Ccdc32 Coiled-coil domain-containing protein 32 in Mus musculus

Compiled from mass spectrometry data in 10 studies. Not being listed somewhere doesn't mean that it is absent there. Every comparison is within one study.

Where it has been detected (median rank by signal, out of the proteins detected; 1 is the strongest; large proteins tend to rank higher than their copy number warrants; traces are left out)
* brain	rank 5200 of 9900 (1 study)
* hippocampus	rank 4300 of 6700 (4 studies, 3400 to 4500)
* cerebral cortex	rank 4400 of 7000 (3 studies, 3900 to 4700)
* embryonic fibroblasts	rank 6000 of 9000 (1 study)

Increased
* cytoplasmic fraction of bone marrow cells from INR leukemic mice co-cultured with bone marrow endothelial cells | Compound 27 Elovl1 inhibitor (5 days) vs vehicle | 1.5x (n=3)

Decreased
* tibial bone marrow of adult male C57BL/6JCrl mice | adenine-induced chronic kidney disease vs control diet, both vehicle-treated | 2.3x (n=5)
* immortalized mouse embryonic fibroblasts | Lonp1 siRNA knockdown (48 h) vs non-targeting siRNA | quantified only in control (n=3)
* immortalized mouse embryonic fibroblasts | Clpp knockout plus Lonp1 knockdown vs control | quantified only in control (n=3)